# ER membrane protein complex subunit 2 (EMC2) in Chlorocebus sabaeus [A0A0D9RH08]

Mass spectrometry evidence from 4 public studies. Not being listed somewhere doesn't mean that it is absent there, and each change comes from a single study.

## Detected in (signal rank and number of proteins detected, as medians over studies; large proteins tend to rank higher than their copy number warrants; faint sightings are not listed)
• COS-7 cells [no. 2600 of 7900 (1 study)]
• Vero E6 cells [no. 2600 of 5100 (2 studies, 1700 to 3400)]
• Vero E6 cells (Chlorocebus sabaeus with Severe acute respiratory syndrome coronavirus 2) [no. 2800 of 4400 (3 studies, 1800 to 3400)]